## Pseudomonas aeruginosa Penicillin-binding protein 1B (mrcB)

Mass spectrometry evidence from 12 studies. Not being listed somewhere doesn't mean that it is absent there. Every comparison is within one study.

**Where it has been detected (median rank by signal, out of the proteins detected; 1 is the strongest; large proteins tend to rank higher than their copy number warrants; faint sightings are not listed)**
- cultured cells [rank 1300 of 3500 (8 studies, middle half 1200 to 1500)]
- cultured cells (Pseudomonas aeruginosa with Pseudomonas phage phiKZ) [rank 1300 of 3000 (2 studies, 1000 to 1700)]
- cultured cells (Pseudomonas aeruginosa with Pseudomonas phage WCHPA-P1) [rank 2100 of 3400 (1 study)]
- intracellular in epithelial cells (Pseudomonas aeruginosa with Homo sapiens) [rank 2900 of 4200 (1 study)]

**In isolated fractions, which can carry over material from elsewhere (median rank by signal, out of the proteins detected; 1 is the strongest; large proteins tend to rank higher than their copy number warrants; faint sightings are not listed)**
- cultured cells, extracellular vesicles [rank 330 of 1200 (1 study)]

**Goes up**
- carbenicillin (4 h) vs untreated 4 h control [Pseudomonas aeruginosa clinical isolate LESB58 grown in cation-adjusted Mueller-Hinton broth]: 3.8× (n=4)
- oxaborole-resistant mutant 11 vs wild type [Pseudomonas aeruginosa cultured in LB medium to early stationary phase]: 1.7× (n=4)
- nutrient-replete growth vs 48 h nitrogen starvation [Pseudomonas aeruginosa UCBPP-PA14 cells in MOPS minimal medium]: 1.8× (n=4)